Title: CL 76:4

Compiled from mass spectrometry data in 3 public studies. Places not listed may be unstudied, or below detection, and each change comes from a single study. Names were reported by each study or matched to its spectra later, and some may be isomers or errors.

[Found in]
- BT-549 cells (Homo sapiens) | 1 study
- RCC4 cells (Homo sapiens) | 1 study
- kidney (Mus musculus) | 1 study

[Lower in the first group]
- human BT-549 breast cancer cells; ACSL1 siRNA vs non-targeting siRNA, both with vehicle: 1.6x (n=3)